# murC – UDP-N-acetylmuramate--L-alanine ligase, Pseudomonas aeruginosa

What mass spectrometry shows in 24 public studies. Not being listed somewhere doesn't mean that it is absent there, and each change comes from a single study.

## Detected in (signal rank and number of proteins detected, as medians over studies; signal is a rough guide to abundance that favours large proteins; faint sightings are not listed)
* cultured cells (Pseudomonas aeruginosa with Pseudomonas phage WCHPA-P1) | no. 200 of 3400 (1 study)
* cultured cells (Pseudomonas aeruginosa with Pseudomonas phage phiKZ) | no. 470 of 3000 (2 studies, 360 to 570)
* cultured cells | no. 550 of 2600 (20 studies, middle half 470 to 750)
* intracellular in epithelial cells (Pseudomonas aeruginosa with Homo sapiens) | no. 940 of 4200 (1 study)

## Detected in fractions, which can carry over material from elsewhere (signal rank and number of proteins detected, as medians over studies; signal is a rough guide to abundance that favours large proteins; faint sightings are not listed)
* cultured cells, soluble fraction | no. 580 of 2200 (1 study)
* cultured cells, membranes | no. 870 of 3600 (1 study)